== SLC38A3, Sodium-coupled neutral amino acid transporter 3 in Homo sapiens ==

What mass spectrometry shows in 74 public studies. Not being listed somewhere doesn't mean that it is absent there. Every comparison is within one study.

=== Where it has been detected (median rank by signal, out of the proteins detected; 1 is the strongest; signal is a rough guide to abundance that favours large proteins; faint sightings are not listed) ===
hepatocytes [#1300 of 3500 (7 studies, 1100 to 1600)]
C3A cells [#1400 of 3400 (1 study)]
primary hepatocytes [#1800 of 5400 (2 studies, 1400 to 2200)]
cerebral cortex [#2100 of 6200 (2 studies, 670 to 3500)]
liver [#1900 of 4900 (14 studies, middle half 1300 to 2200)]
hepatocyte spheroids [#1600 of 3200 (3 studies, 1400 to 1600)]
liver spheroids [#2300 of 5900 (1 study)]
HepG2 cells [#2600 of 7700 (13 studies, middle half 2500 to 3300)]
iPSC-derived retinal pigment epithelium [#2700 of 7600 (1 study)]
HepAD38 cells [#2100 of 4400 (1 study)]
U251 cells [#2800 of 6500 (2 studies, 2000 to 3600)]
temporal cortex [#2500 of 4800 (2 studies, 1900 to 3100)]
metastatic pancreatic ductal adenocarcinoma tumor [#3200 of 7000 (1 study)]
Huh7 cells (Homo sapiens with MERS coronavirus) [#3200 of 6900 (1 study)]
substantia nigra [#2900 of 5200 (1 study)]
perirhinal cortex [#2900 of 4900 (1 study)]
retinal pigment epithelium [#3600 of 7100 (1 study)]
CA1 region of hippocampus [#3100 of 5300 (1 study)]
hippocampus [#3100 of 5300 (1 study)]
differentiated neural progenitor cells [#3300 of 5900 (1 study)]
Huh7 cells (Homo sapiens with SARS coronavirus) [#3700 of 6500 (1 study)]
Huh7 cells (Homo sapiens with Severe acute respiratory syndrome coronavirus 2) [#4000 of 7600 (1 study)]
entorhinal cortex [#3200 of 4800 (1 study)]
Huh7 cells [#4200 of 7900 (4 studies, 2400 to 5200)]
SaOS-2 cells [#4100 of 7000 (1 study)]
prefrontal cortex [#4600 of 8500 (1 study)]
MIA PaCa-2 cells [#5400 of 8600 (1 study)]
iPSC-derived astrocytes (Homo sapiens with JC polyomavirus) [#5300 of 7600 (1 study)]
SW1463 cells [#5800 of 8600 (1 study)]
Merkel cell carcinoma xenograft tumor (Homo sapiens with Mus musculus) [#7000 of 11000 (1 study)]
NCI-H660 cells [#6600 of 9500 (1 study)]

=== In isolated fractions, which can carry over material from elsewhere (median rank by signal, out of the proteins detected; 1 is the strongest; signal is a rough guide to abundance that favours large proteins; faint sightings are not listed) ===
HepG2 cells, mitochondria [#240 of 1700 (1 study)]
HF-TERT fibroblasts, cell surface (Homo sapiens with human cytomegalovirus) [#480 of 1700 (1 study)]
T128 cells, cell surface [#680 of 2800 (1 study)]
liver, low-speed pellet [#820 of 3600 (1 study)]
liver, microsomes [#920 of 3800 (1 study)]
glioblastoma cells, mitochondria-associated membranes [#1500 of 7500 (1 study)]
cerebral cortex, microvessels [#1800 of 6100 (1 study)]

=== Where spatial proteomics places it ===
plasma membrane [HEK293 cells]

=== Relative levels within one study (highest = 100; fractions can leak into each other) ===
HCC2157 cells 100, MDA-MB-453 cells 13, MDA-MB-468 cells 12, HCC1937 cells 9, down to MDA-MB-231 cells 7
hepatocytes 100, Kupffer cells 7
HepG2 cells 100, Huh7 cells 44, Hep3B cells 28, HuH-6 cells 27
HepG2 cells 100, Huh7 cells 44, Hep3B cells 28, Huh-6 cells 27

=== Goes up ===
brain microvessels isolated from post-mortem human cortex | development group (neonates and infants) vs children and adults | 1.8× (n=10)
human Huh7 hepatoma cells | 10 mM FAC vs untreated | 2.4× (n=4)
human Huh7 hepatoma cells | 10 mM FAC with copper vs untreated | 1.9× (n=4)
fresh-frozen tumour tissue from patients with liver or bile duct cancers | hepatocellular carcinoma vs intrahepatic cholangiocarcinoma on normal liver | 29× (n=6)
early-stage non-small cell lung cancer tumours | large cell neuroendocrine carcinoma vs adenocarcinoma | 3.5× (n=10)
human ReNcell neural stem cells differentiated into neurons | day 8 vs day 0 of neuronal induction, 2D culture | 1.9× (n=2)
human SW620 colorectal adenocarcinoma cells vs human SW480 colorectal adenocarcinoma cells | SW620 vs SW480 cells | 2.4× (n=3)
laser-microdissected grey matter of temporal cortex from human post-mortem brain | semantic dementia vs non-demented controls | 1.7× (n=22)
human U251 glioblastoma cells | 10 µM L41 (72 h) vs untreated | 1.6× (n=3)

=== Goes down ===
human C3A hepatocellular carcinoma cells | 3D culture vs 2D culture | 3.3× (n=3)
human HepG2 cells | PRMT6 knockout vs none, both in JMJD5 knockout cells | 1.6× (n=3)
human Huh7 hepatoma cells | MERS-CoV infection (24 h) vs mock | 1.5× (n=3)
small extracellular vesicles from the supernatant of human iPSC-derived astrocytes | TNFα and IL-1β stimulation (14 days) vs unstimulated | 4.4× (n=5)
RIPA-soluble protein fraction of human liver tissue | severe alcohol-related hepatitis vs healthy liver | 2× (n=11)
RIPA-soluble protein fraction of human liver tissue | severe alcohol-related hepatitis vs alcohol-related cirrhosis | 2.6× (n=12)
human induced pluripotent stem cell-derived retinal pigment epithelium monolayers | 12 h after enzymatic dissociation vs undissociated monolayer | 1.9× (n=3)
human induced pluripotent stem cell-derived retinal pigment epithelium monolayers | 48 h after enzymatic dissociation vs undissociated monolayer | 2.4× (n=3)
syncytiotrophoblasts differentiated in culture from human trophoblast stem cells | BAP1 overexpression vs control, after syncytiotrophoblast differentiation | 1.6× (n=3)
human U251 glioblastoma cells under continuous temozolomide treatment | temozolomide for 21 days vs untreated | 2.3× (n=5)

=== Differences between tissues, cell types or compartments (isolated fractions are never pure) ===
cortical brain tissue of healthy adult humans | isolated cerebral vessels vs bulk cortical tissue | 3.6× higher (n=4)
Homo sapiens | hepatic stellate cells vs hepatocytes | quantified only in Hepatocytes (n=3)
Homo sapiens | HepG2 cells vs PH5CH hepatocytes | quantified only in HepG2 (n=3)
Homo sapiens | liver sinusoidal endothelial cells vs hepatocytes | quantified only in Hepatocytes (n=3)

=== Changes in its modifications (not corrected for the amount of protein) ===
S54 phosphorylation (Q99624): human BT-474 cells | 10% serum (10 min) vs untreated | 32× higher (n=4)